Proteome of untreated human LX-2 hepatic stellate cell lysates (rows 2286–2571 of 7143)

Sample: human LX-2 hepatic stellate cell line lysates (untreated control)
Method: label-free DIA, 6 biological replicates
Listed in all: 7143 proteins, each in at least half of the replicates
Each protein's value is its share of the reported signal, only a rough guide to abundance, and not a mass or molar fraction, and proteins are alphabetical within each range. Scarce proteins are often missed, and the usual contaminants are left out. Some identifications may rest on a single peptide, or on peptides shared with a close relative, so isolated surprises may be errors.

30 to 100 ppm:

| Symbol | Name |
| --- | --- |
| AASDHPPT | L-aminoadipate-semialdehyde dehydrogenase-phosphopantetheinyl transferase |
| ABCF3 | ATP-binding cassette sub-family F member 3 |
| ABHD11 | sn-1-specific diacylglycerol lipase ABHD11 |
| ABHD12 | Lysophosphatidylserine lipase ABHD12 |
| ABHD14B | Putative protein-lysine deacylase ABHD14B |
| ABI2 | Abl interactor 2 |
| ABR | Active breakpoint cluster region-related protein |
| ADSS2 | Adenylosuccinate synthetase isozyme 2 |
| AGFG1 | Arf-GAP domain and FG repeat-containing protein 1 |
| AGL | Glycogen debranching enzyme |
| AKR1C3 | Aldo-keto reductase family 1 member C3 |
| AKT2 | RAC-beta serine/threonine-protein kinase |
| AMOTL2 | Angiomotin-like protein 2 |
| APOBEC3C | DNA dC->dU-editing enzyme APOBEC-3C |
| ARHGAP29 | Rho GTPase-activating protein 29 |
| ARHGEF18 | Rho guanine nucleotide exchange factor 18 |
| ARHGEF28 | Rho guanine nucleotide exchange factor 28 |
| ASMTL | Probable bifunctional dTTP/UTP pyrophosphatase/methyltransferase protein |
| ASNS | Asparagine synthetase [glutamine-hydrolyzing] |
| ATP5IF1 | ATPase inhibitor, mitochondrial |
| ATR | Serine/threonine-protein kinase ATR |
| ATXN10 | Ataxin-10 |
| BABAM2 | BRISC and BRCA1-A complex member 2 |
| BAD | Bcl2-associated agonist of cell death |
| BCCIP | BRCA2 and CDKN1A-interacting protein |
| C11orf54 | Ester hydrolase C11orf54 |
| C12orf57 | Protein C10 |
| CALCOCO1 | Calcium-binding and coiled-coil domain-containing protein 1 |
| CAMK2D | Calcium/calmodulin-dependent protein kinase type II subunit delta |
| CARS1 | Cysteine--tRNA ligase, cytoplasmic |
| CAT | Catalase |
| CCNB1 | G2/mitotic-specific cyclin-B1 |
| CD2AP | CD2-associated protein |
| CDC42EP1 | Cdc42 effector protein 1 |
| CDH4 | Cadherin-4 |
| CHMP4A | Charged multivesicular body protein 4a |
| CHMP7 | Charged multivesicular body protein 7 |
| CIAPIN1 | Anamorsin |
| CIP2A | Protein CIP2A |
| CKS1B | Cyclin-dependent kinases regulatory subunit 1 |
| CLPP | ATP-dependent Clp protease proteolytic subunit, mitochondrial |
| CLU | Clusterin |
| CMTR1 | Cap-specific mRNA (nucleoside-2'-O-)-methyltransferase 1 |
| CNN1 | Calponin-1 |
| CNOT2 | CCR4-NOT transcription complex subunit 2 |
| CNPY4 | Protein canopy homolog 4 |
| COG7 | Conserved oligomeric Golgi complex subunit 7 |
| COL12A1 | Collagen alpha-1(XII) chain |
| COL6A2 | Collagen alpha-2(VI) chain |
| CRTAP | Cartilage-associated protein |
| CTNNA2 | Catenin alpha-2 |
| CUL5 | Cullin-5 |
| CWC15 | Spliceosome-associated protein CWC15 homolog |
| CYBC1 | Cytochrome b-245 chaperone 1 |
| DCK | Deoxycytidine kinase |
| DDX20 | Probable ATP-dependent RNA helicase DDX20 |
| DECR1 | 2,4-dienoyl-CoA reductase [(3E)-enoyl-CoA-producing], mitochondrial |
| DHPS | Deoxyhypusine synthase |
| DNAJB11 | DnaJ homolog subfamily B member 11 |
| DNAJC2 | DnaJ homolog subfamily C member 2 |
| DPP9 | Dipeptidyl peptidase 9 |
| DRG1 | Developmentally-regulated GTP-binding protein 1 |
| DYNLT1 | Dynein light chain Tctex-type 1 |
| ECHDC1 | Ethylmalonyl-CoA decarboxylase |
| EFL1 | Elongation factor-like GTPase 1 |
| EIF2B3 | Translation initiation factor eIF2B subunit gamma |
| EIF2B4 | Translation initiation factor eIF2B subunit delta |
| EIF4G3 | Eukaryotic translation initiation factor 4 gamma 3 |
| ELMOD2 | ELMO domain-containing protein 2 |
| ELP3 | Elongator complex protein 3 |
| EMC1 | ER membrane protein complex subunit 1 |
| ENAH | Protein enabled homolog |
| EPS15L1 | Epidermal growth factor receptor substrate 15-like 1 |
| EXOC4 | Exocyst complex component 4 |
| EXOC6B | Exocyst complex component 6B |
| EXOC7 | Exocyst complex component 7 |
| EXOC8 | Exocyst complex component 8 |
| EXOSC6 | Exosome complex component MTR3 |
| FADS1 | Acyl-CoA (8-3)-desaturase |
| FGF2 | Fibroblast growth factor 2 |
| FHL3 | Four and a half LIM domains protein 3 |
| FKBP9 | Peptidyl-prolyl cis-trans isomerase FKBP9 |
| FLII | Protein flightless-1 homolog |
| FNTA | Protein farnesyltransferase/geranylgeranyltransferase type-1 subunit alpha |
| FOXK1 | Forkhead box protein K1 |
| FTH1 | Ferritin heavy chain |
| FXN | Frataxin, mitochondrial |
| GEMIN5 | Gem-associated protein 5 |
| GET4 | Golgi to ER traffic protein 4 homolog |
| GLB1 | Beta-galactosidase |
| GLMN | Glomulin |
| GNG5 | Guanine nucleotide-binding protein G(I)/G(S)/G(O) subunit gamma-5 |
| GOLGA2 | Golgin subfamily A member 2 |
| GOSR2 | Golgi SNAP receptor complex member 2 |
| GRIPAP1 | GRIP1-associated protein 1 |
| GTF2F2 | General transcription factor IIF subunit 2 |
| HABP4 | Intracellular hyaluronan-binding protein 4 |
| HELLS | Lymphoid-specific helicase |
| HIGD1A | HIG1 domain family member 1A, mitochondrial |
| HIP1 | Huntingtin-interacting protein 1 |
| HOOK3 | Protein Hook homolog 3 |
| HSPA12A | Heat shock 70 kDa protein 12A |
| IFITM3 | Interferon-induced transmembrane protein 3 |
| IRF2BP2 | Interferon regulatory factor 2-binding protein 2 |
| IRGQ | Immunity-related GTPase family Q protein |
| ISYNA1 | Inositol-3-phosphate synthase 1 |
| ITGAV | Integrin alpha-V |
| JAGN1 | Protein jagunal homolog 1 |
| KGD4 | Alpha-ketoglutarate dehydrogenase component 4 |
| KIF15 | Kinesin-like protein KIF15 |
| KRAS | GTPase KRas |
| L2HGDH | L-2-hydroxyglutarate dehydrogenase, mitochondrial |
| LCLAT1 | Lysocardiolipin acyltransferase 1 |
| LCMT1 | Leucine carboxyl methyltransferase 1 |
| LIMA1 | LIM domain and actin-binding protein 1 |
| LRIG1 | Leucine-rich repeats and immunoglobulin-like domains protein 1 |
| LRPAP1 | Alpha-2-macroglobulin receptor-associated protein |
| LRRC42 | Leucine-rich repeat-containing protein 42 |
| LUC7L3 | Luc7-like protein 3 |
| LUZP1 | Leucine zipper protein 1 |
| MAPK14 | Mitogen-activated protein kinase 14 |
| MAPK9 | Mitogen-activated protein kinase 9 |
| MATN3 | Matrilin-3 |
| MCMBP | Mini-chromosome maintenance complex-binding protein |
| MCU | Calcium uniporter protein, mitochondrial |
| MECR | Enoyl-[acyl-carrier-protein] reductase, mitochondrial |
| MED27 | Mediator of RNA polymerase II transcription subunit 27 |
| MEPCE | 7SK snRNA methylphosphate capping enzyme |
| MEST | Mesoderm-specific transcript homolog protein |
| METTL3 | N(6)-adenosine-methyltransferase catalytic subunit METTL3 |
| MGME1 | Mitochondrial genome maintenance exonuclease 1 |
| MIX23 | Protein MIX23 |
| MPC2 | Mitochondrial pyruvate carrier 2 |
| MRGBP | MRG/MORF4L-binding protein |
| MRGPRF | Mas-related G-protein coupled receptor member F |
| MRI1 | Methylthioribose-1-phosphate isomerase |
| MRPL18 | Large ribosomal subunit protein uL18m |
| MRPL38 | Large ribosomal subunit protein mL38 |
| MRPL50 | Large ribosomal subunit protein mL50 |
| MRPL53 | Large ribosomal subunit protein mL53 |
| MRPS28 | Small ribosomal subunit protein bS1m |
| MTREX | Exosome RNA helicase MTR4 |
| MZT2B | Mitotic-spindle organizing protein 2B |
| NAA25 | N-alpha-acetyltransferase 25, NatB auxiliary subunit |
| NDUFA2 | NADH dehydrogenase [ubiquinone] 1 alpha subcomplex subunit 2 |
| NDUFB9 | NADH dehydrogenase [ubiquinone] 1 beta subcomplex subunit 9 |
| NDUFS3 | NADH dehydrogenase [ubiquinone] iron-sulfur protein 3, mitochondrial |
| NECTIN2 | Nectin-2 |
| NEDD4L | E3 ubiquitin-protein ligase NEDD4-like |
| NFATC2IP | NFATC2-interacting protein |
| NFS1 | Cysteine desulfurase |
| NHLRC2 | NHL repeat-containing protein 2 |
| NIPSNAP2 | Protein NipSnap homolog 2 |
| NOTCH2 | Neurogenic locus notch homolog protein 2 |
| NRBP1 | Nuclear receptor-binding protein |
| NT5DC2 | 5'-nucleotidase domain-containing protein 2 |
| NTMT1 | N-terminal Xaa-Pro-Lys N-methyltransferase 1 |
| NUBP1 | Cytosolic Fe-S cluster assembly factor NUBP1 |
| NUDCD3 | NudC domain-containing protein 3 |
| NUDT1 | Oxidized purine nucleoside triphosphate hydrolase |
| NUDT16 | U8 snoRNA-decapping enzyme |
| NUFIP2 | FMR1-interacting protein NUFIP2 |
| NUMB | Protein numb homolog |
| NUP50 | Nuclear pore complex protein Nup50 |
| NUP54 | Nucleoporin p54 |
| OSBPL6 | Oxysterol-binding protein-related protein 6 |
| OTUD7B | OTU domain-containing protein 7B |
| PALLD | Palladin |
| PATL1 | Protein PAT1 homolog 1 |
| PAXX | Protein PAXX |
| PC | Pyruvate carboxylase, mitochondrial |
| PCLAF | PCNA-associated factor |
| PDE6D | Retinal rod rhodopsin-sensitive cGMP 3',5'-cyclic phosphodiesterase subunit delta |
| PDXP | Chronophin |
| PEX5 | Peroxisomal targeting signal 1 receptor |
| PIGS | GPI-anchor transamidase component PIGS |
| PKD2 | Polycystin-2 |
| PLEKHA5 | Pleckstrin homology domain-containing family A member 5 |
| PMVK | Phosphomevalonate kinase |
| POLA2 | DNA polymerase alpha subunit B |
| POLR2B | DNA-directed RNA polymerase II subunit RPB2 |
| PPP2R5E | Serine/threonine-protein phosphatase 2A 56 kDa regulatory subunit epsilon isoform |
| PQBP1 | Polyglutamine-binding protein 1 |
| PRKAB1 | 5'-AMP-activated protein kinase subunit beta-1 |
| PROCR | Endothelial protein C receptor |
| PRPF3 | U4/U6 small nuclear ribonucleoprotein Prp3 |
| PRPF40A | Pre-mRNA-processing factor 40 homolog A |
| PTCD3 | Small ribosomal subunit protein mS39 |
| PTGR2 | Prostaglandin reductase 2 |
| PTP4A1 | Protein tyrosine phosphatase type IVA 1 |
| PTTG1IP | Pituitary tumor-transforming gene 1 protein-interacting protein |
| PYM1 | Partner of Y14 and mago |
| QSOX1 | Sulfhydryl oxidase 1 |
| QTRT1 | Queuine tRNA-ribosyltransferase catalytic subunit 1 |
| RAB22A | Ras-related protein Rab-22A |
| RAB23 | Ras-related protein Rab-23 |
| RAB24 | Ras-related protein Rab-24 |
| RAB3GAP2 | Rab3 GTPase-activating protein non-catalytic subunit |
| RAB5A | Ras-related protein Rab-5A |
| RABEP2 | Rab GTPase-binding effector protein 2 |
| RAD17 | Cell cycle checkpoint protein RAD17 |
| RAD21 | Double-strand-break repair protein rad21 homolog |
| RAF1 | RAF proto-oncogene serine/threonine-protein kinase |
| RALY | RNA-binding protein Raly |
| RAP1A | Ras-related protein Rap-1A |
| RAPH1 | Ras-associated and pleckstrin homology domains-containing protein 1 |
| RASA1 | Ras GTPase-activating protein 1 |
| RBCK1 | RanBP-type and C3HC4-type zinc finger-containing protein 1 |
| RBM10 | RNA-binding protein 10 |
| RBMS2 | RNA-binding motif, single-stranded-interacting protein 2 |
| RBPJ | Recombining binding protein suppressor of hairless |
| RBPMS | RNA-binding protein with multiple splicing |
| RETREG3 | Reticulophagy regulator 3 |
| RFTN1 | Raftlin |
| RHOT1 | Mitochondrial Rho GTPase 1 |
| RNF40 | E3 ubiquitin-protein ligase BRE1B |
| RSRC2 | Arginine/serine-rich coiled-coil protein 2 |
| S100A16 | Protein S100-A16 |
| SACM1L | Phosphatidylinositol-3-phosphatase SAC1 |
| SCO1 | Protein SCO1 homolog, mitochondrial |
| SDF2L1 | Stromal cell-derived factor 2-like protein 1 |
| SEC24A | Protein transport protein Sec24A |
| SEC24B | Protein transport protein Sec24B |
| SEL1L | Protein sel-1 homolog 1 |
| SEPTIN8 | Septin-8 |
| SGPL1 | Sphingosine-1-phosphate lyase 1 |
| SH3PXD2B | SH3 and PX domain-containing protein 2B |
| SLC44A1 | Choline transporter-like protein 1 |
| SLC44A2 | Choline transporter-like protein 2 |
| SMARCA5 | SWI/SNF-related matrix-associated actin-dependent regulator of chromatin subfamily A member 5 |
| SNAPIN | SNARE-associated protein Snapin |
| SNTB2 | Beta-2-syntrophin |
| SNX15 | Sorting nexin-15 |
| SNX27 | Sorting nexin-27 |
| SNX4 | Sorting nexin-4 |
| SNX9 | Sorting nexin-9 |
| SPOCK1 | Testican-1 |
| SRRM1 | Serine/arginine repetitive matrix protein 1 |
| SRSF10 | Serine/arginine-rich splicing factor 10 |
| SRXN1 | Sulfiredoxin-1 |
| STAT5B | Signal transducer and activator of transcription 5B |
| STK24 | Serine/threonine-protein kinase 24 |
| STRN4 | Striatin-4 |
| STX4 | Syntaxin-4 |
| SUN2 | SUN domain-containing protein 2 |
| TAB1 | TGF-beta-activated kinase 1 and MAP3K7-binding protein 1 |
| TAOK3 | Serine/threonine-protein kinase TAO3 |
| TBCC | Tubulin-specific chaperone C |
| TIMM23 | Mitochondrial import inner membrane translocase subunit Tim23 |
| TIMM8A | Mitochondrial import inner membrane translocase subunit Tim8 A |
| TIMP1 | Metalloproteinase inhibitor 1 |
| TMEM14C | Transmembrane protein 14C |
| TNS1 | Tensin-1 |
| TOR1A | Torsin-1A |
| TRAPPC4 | Trafficking protein particle complex subunit 4 |
| TRIM16 | Tripartite motif-containing protein 16 |
| TRIP11 | Thyroid receptor-interacting protein 11 |
| TSC22D2 | TSC22 domain family protein 2 |
| TTLL12 | Tubulin--tyrosine ligase-like protein 12 |
| TUBB8 | Tubulin beta-8 chain |
| TUFT1 | Tuftelin |
| TXNDC9 | Thioredoxin domain-containing protein 9 |
| UACA | Uveal autoantigen with coiled-coil domains and ankyrin repeats |
| UBE2R2 | Ubiquitin-conjugating enzyme E2 R2 |
| UBE2S | Ubiquitin-conjugating enzyme E2 S |
| UBE3C | Ubiquitin-protein ligase E3C |
| UBXN7 | UBX domain-containing protein 7 |
| UCK2 | Uridine-cytidine kinase 2 |
| UGCG | Ceramide glucosyltransferase |
| UHRF1 | E3 ubiquitin-protein ligase UHRF1 |
| UMPS | Uridine 5'-monophosphate synthase |
| UQCRQ | Cytochrome b-c1 complex subunit 8 |
| VAMP7 | Vesicle-associated membrane protein 7 |
| VASN | Vasorin |
| VPS16 | Vacuolar protein sorting-associated protein 16 homolog |
| VPS25 | Vacuolar protein-sorting-associated protein 25 |
| VPS36 | Vacuolar protein-sorting-associated protein 36 |
| WASL | Actin nucleation-promoting factor WASL |
| WRNIP1 | ATPase WRNIP1 |
| XPOT | Exportin-T |
| XRCC1 | DNA repair protein XRCC1 |
| YKT6 | Synaptobrevin homolog YKT6 |
| YTHDC2 | 3'-5' RNA helicase YTHDC2 |
| ZMIZ1 | Zinc finger MIZ domain-containing protein 1 |
| ZNF185 | Zinc finger protein 185 |
| ZPR1 | Zinc finger protein ZPR1 |